Rhodotorula toruloides RHTO_07354, Translation initiation factor eIF-2 alpha subunit [M7X0I8]

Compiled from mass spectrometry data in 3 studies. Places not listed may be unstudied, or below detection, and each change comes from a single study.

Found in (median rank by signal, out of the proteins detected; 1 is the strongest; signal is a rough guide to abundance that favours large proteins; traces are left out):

- cultured cells — rank 680 of 2800 (3 studies, 490 to 800)

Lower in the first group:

- Rhodotorula toruloides cells grown on xylose in batch bioreactors; 120 h stationary phase vs 48 h exponential phase: 1.6× (n=3)
- Rhodotorula toruloides cells grown on xylose in batch bioreactors; 168 h late stationary phase vs 48 h exponential phase: 1.6× (n=3)